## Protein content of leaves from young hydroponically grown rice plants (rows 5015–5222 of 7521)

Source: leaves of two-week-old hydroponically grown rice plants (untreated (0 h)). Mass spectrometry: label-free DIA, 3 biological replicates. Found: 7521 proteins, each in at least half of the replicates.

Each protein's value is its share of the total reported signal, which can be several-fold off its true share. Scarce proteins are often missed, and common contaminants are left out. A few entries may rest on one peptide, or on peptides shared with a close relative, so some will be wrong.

symbol	name	share (ppm)
Os03g0107400	Os03g0107400 protein	18
Os09g0540900	Os09g0540900 protein	18
OS9	Protein OS-9 homolog	18
IRL5	Plant intracellular Ras-group-related LRR protein 5	18
OSJNBa0003O19.1	AT-hook motif nuclear-localized protein	18
OsJ_11086	30S ribosomal protein S11, chloroplastic	18
Os02g0326200	Os02g0326200 protein	18
Os06g0566100	Os06g0566100 protein	18
Os12g0582800	Os12g0582800 protein	18
Os01g0917400	Zinc finger CCCH domain-containing protein 12	18
Os09g0551600	HMGd1	18
Os06g0216800	peptidylprolyl isomerase	18
OsJ_33431	Uncharacterized protein	18
OsJ_01587	Uncharacterized protein	18
LOC_Os03g04370	Expressed protein	18
CUL1	Cullin-1	18
Os01g0326300	Peroxidase	18
GPA3	Protein GLUTELIN PRECURSOR ACCUMULATION 3	18
Os07g0532800	Aspartic proteinase nepenthesin I	18
OsJ_12243	TOG domain-containing protein	18
OsJ_09377	CYRIA/CYRIB Rac1 binding domain-containing protein	18
Os02g0100700	Os02g0100700 protein	17
Os10g0528100	Glutathione S-transferase	17
Os07g0405100	Os07g0405100 protein	17
Os05g0349200	AMP deaminase	17
Os02g0139300	Os02g0139300 protein	17
Os08g0112300	Os08g0112300 protein	17
OsJ_36857	Srp40 C-terminal domain-containing protein	17
GH3.2	Probable indole-3-acetic acid-amido synthetase GH3.2	17
Os05g0556400	Os05g0556400 protein	17
Os04g0452400	Os04g0452400 protein	17
Os06g0476200	phosphoglucomutase (alpha-D-glucose-1,6-bisphosphate-dependent)	17
P0040H10.36-1	DNA-binding protein-like	17
GER4	Germin-like protein 1-1	17
OsJ_08290	EF-hand domain-containing protein	17
B1120F06.137	Os07g0295400 protein	17
Os08g0176800	Os08g0176800 protein	17
OsJ_35963	Chloride channel protein	17
UBC5A	Ubiquitin-conjugating enzyme E2 5A	17
Os10g0154000	Os10g0154000 protein	17
RINO1	Inositol-3-phosphate synthase 1	17
Os11g0568600	Os11g0568600 protein	17
Os06g0150550	Hydroxycinnamoyl transferase	17
Os10g0579200	Os10g0579200 protein	17
GCD1	Protein GAMETE CELL DEFECTIVE 1, mitochondrial	17
Os04g0385700	Branchpoint-bridging protein	17
OsJ_36477	Uncharacterized protein	17
OsJ_14429	Uncharacterized protein	17
B7E6H2	cDNA clone:001-043-H09, full insert sequence	17
Os05g0345100	Os05g0345100 protein	17
Os05g0526800	Glycosyltransferase	17
Os01g0927200	Os01g0927200 protein	17
LOC_Os10g37980	Chorismate mutase/prephenate dehydratase	17
Os02g0716500	Os02g0716500 protein	17
Os01g0307686	Os01g0307686 protein	17
Os01g0342800	Os01g0342800 protein	17
P0460C04.33-1	V-type proton ATPase subunit a	17
Os05g0568300	Ribosomal protein L12	17
OsJ_32525	Uncharacterized protein	17
Os02g0506500	Ubiquitin-like modifier-activating enzyme 5	17
Os06g0607800	26S proteasome regulatory particle triple-A ATPase subunit4	17
Os01g0631900	Os01g0631900 protein	17
OsJ_12608	Cytochrome b5 heme-binding domain-containing protein	17
OsJ_16326	MICOS complex subunit MIC60	17
Os01g0209800	Amino acid permease	17
Os09g0416700	Golgi SNAP receptor complex member 1	17
Os07g0573100	Adenylyl-sulfate kinase	17
Os03g0153900	Os03g0153900 protein	17
Os09g0512700	Os09g0512700 protein	17
LOC_Os11g19810	PWWP domain containing protein, expressed	17
Os05g0427400	Phenylalanine ammonia-lyase	17
Os02g0815400	Os02g0815400 protein	17
Os04g0518000	Adenosine kinase	17
OsJ_13866	Methyltransferase	17
TPK3	Thiamine pyrophosphokinase 3	17
Os09g0497000	Os09g0497000 protein	17
Os02g0119400	Os02g0119400 protein	17
MED4	Mediator of RNA polymerase II transcription subunit 4	17
Os04g0523600	Glycosyltransferase	17
B1100F03.101	Protein RER1	17
Os01g0174000	Os01g0174000 protein	17
Os03g0785200	Os03g0785200 protein	17
Os09g0237600	Os09g0237600 protein	17
Os04g0518400	Phenylalanine ammonia-lyase	17
OsJ_10653	Cytochrome b5 heme-binding domain-containing protein	17
NIN3	Neutral/alkaline invertase 3, chloroplastic	17
OsJ_04067	Transcription initiation factor TFIID subunit 12 domain-containing protein	17
ML5	Protein MEI2-like 5	17
PLA2-III	Phospholipase A2 homolog 3	17
OsJ_27645	Fucosyltransferase	17
Os10g0519700	Os10g0519700 protein	17
P0498E12.107	Os08g0158200 protein	17
OSJNBa0039O18.8	Beta 1,3-glucanase	17
Os04g0661600	Molybdopterin biosynthesis protein CNX1	17
Os09g0515800	Os09g0515800 protein	17
Os03g0256800	Os03g0256800 protein	17
OsJ_29590	Storekeeper protein	17
Os02g0810400	non-specific serine/threonine protein kinase	17
B1077E10.22	Hydroxyproline-rich glycoprotein family protein-like	17
OsJ_16474	Ribulose bisphosphate carboxylase/oxygenase activase, chloroplastic	17
Os04g0495300	Os04g0495300 protein	17
Os07g0129200	Os07g0129200 protein	17
P0703B01.21-1	ABC transporter	17
Os05g0190500	Acid phosphatase	17
DPL1	Os01g0258600 protein	17
OSJNBa0006L06.28	Os10g0466200 protein	17
Os03g0725400	Os03g0725400 protein	17
P0486F07.32-2	SET-domain transcriptional regulator-like protein	17
Os09g0567700	Protein HIRA	17
Os05g0567800	Integral membrane protein	17
OsJ_16155	At4g15545-like C-terminal domain-containing protein	17
OsJ_34321	prolycopene isomerase	17
Os10g0181200	(RAP Annotation release2) Protein prenyltransferase domain containing protein	17
OSJNBa0065F09.11	GTP-binding protein	17
OsJ_33714	Cycloeucalenol cycloisomerase	17
P0666G10.131	biotin synthase	17
B1096A10.22-1	Os01g0855000 protein	17
Os10g0178500	Glycosyltransferase	17
LOC_Os11g18880	Os11g0293900 protein	17
OsJ_14735	Uncharacterized protein	17
rpoC1	DNA-directed RNA polymerase subunit beta'	17
Os06g0115500	60S ribosomal protein L13	17
RCCR1	Red chlorophyll catabolite reductase 1, chloroplastic	17
OsJ_06335	Uncharacterized protein	17
OsJ_12315	1-phosphatidylinositol 4-kinase	17
ACA5	Calcium-transporting ATPase 5, plasma membrane-type	17
MHZ4	Protein MAO HUZI 4, chloroplastic	17
Os06g0651600	Probable protein phosphatase 2C 58	17
OsJ_24338	Protein CHROMATIN REMODELING 4	17
OsJ_02226	Zinc protease PQQL-like	17
Os06g0327300	Thioredoxin reductase NTRA	17
Os01g0117900	WAT1-related protein	16
Os09g0397700	Nuclear protein p30	16
OsJ_24918	RRM domain-containing protein	16
Os10g0564200	Os10g0564200 protein	16
OsJ_26679	GTD-binding domain-containing protein	16
OsJ_31672	Uncharacterized protein	16
OsJ_08818	Diphthine--ammonia ligase	16
ASA1	Anthranilate synthase alpha subunit 1, chloroplastic	16
OJ1764_D01.10	Decapping nuclease	16
Os02g0188000	Glycosyltransferase	16
MSI1	Histone-binding protein MSI1	16
EXPB16	Expansin-B16	16
P0468A12.27-2	Os06g0318300 protein	16
OsJ_20855	Chromatin structure-remodeling complex protein SYD	16
Os02g0550400	Os02g0550400 protein	16
SNAT2	Serotonin N-acetyltransferase 2, chloroplastic	16
PNP2	Polyribonucleotide nucleotidyltransferase 2, mitochondrial	16
Os07g0195100	Os07g0195100 protein	16
CFM3	CRM-domain containing factor CFM3, chloroplastic/mitochondrial	16
Os08g0176100	Phosphopantothenate--cysteine ligase 2	16
RAR1	Cysteine and histidine-rich domain-containing protein RAR1	16
HAL3	Phosphopantothenoylcysteine decarboxylase	16
Os08g0310100	Os08g0310100 protein	16
OsJ_31248	PIR2-like helical domain-containing protein	16
Os03g0147400	Anion transporter	16
OsJ_25303	dTMP kinase	16
Os06g0687800	Os06g0687800 protein	16
Os02g0327700	Os02g0327700 protein	16
BGLU6	Beta-glucosidase 6	16
P0524E08.116	Os07g0623600 protein	16
Os08g0485800	Os08g0485800 protein	16
Os07g0671000	Flowering-promoting factor 1-like protein 5	16
Os01g0865400	Os01g0865400 protein	16
Os04g0589600	Alpha-1,3/1,6-mannosyltransferase ALG2	16
OsJ_18826	phosphatidate phosphatase	16
LOC_Os11g07500	HUA enhancer 2	16
Os01g0257400	Zinc finger CCCH domain-containing protein 5	16
OsJ_32540	Pyruvate kinase	16
Os04g0381600	Os04g0381600 protein	16
Os10g0507800	Os10g0507800 protein	16
Os09g0416200	Glucose transporter	16
Os08g0369700	Os08g0369700 protein	16
OsJ_31066	Uncharacterized protein	16
Os01g0108000	Os01g0108000 protein	16
Os03g47740	Homeodomain protein	16
OsJ_21490	UBC core domain-containing protein	16
P0681F05.108-1	Xyloglucan endotransglucosylase/hydrolase	16
Os06g0103600	glycine--tRNA ligase	16
Os01g0957200	Os01g0957200 protein	16
ARP9	Actin-related protein 9	16
OsJ_19186	Proline iminopeptidase	16
P0683C09.118	Auxin-regulated protein-like	16
NANMT1	Nicotinate N-methyltransferase 1	16
B1114B07.27-1	non-specific serine/threonine protein kinase	16
OsJ_19388	DUF4408 domain-containing protein	16
OsJ_32091	Uncharacterized protein	16
OsJ_11357	Uncharacterized protein	16
OJ1135_F06.22	Glycosyltransferase	16
Os05g0337400	Os05g0337400 protein	16
OJ1734_E02.18-2	MAP kinase kinase kinase	16
Os12g0132500	Os12g0132500 protein	16
Os02g0192100	Os02g0192100 protein	16
LOC_Os11g15570	At1g18480/F15H18_1	16
Os03g0850600	Os03g0850600 protein	16
P0700D12.111	Os08g0517500 protein	16
Os05g0160300	Os05g0160300 protein	16
OsJ_28778	Uncharacterized protein	16
OsJ_36364	Plus3 domain-containing protein	16
OsJ_23587	U3 small nucleolar RNA-associated protein 15 C-terminal domain-containing protein	16
Os05g0299200	Os05g0299200 protein	16
P0456F08.31-1	glycine dehydrogenase (aminomethyl-transferring)	16
RBP-208	RNA-binding protein 208	16
Os04g0560500	Os04g0560500 protein	16
LOC_Os12g42150	Transducin family protein, putative, expressed	16
Os08g0493900	Elongator complex protein 2	16
P0458B05.22	Uncharacterized protein	16
Os01g0723200	40S ribosomal protein S24	16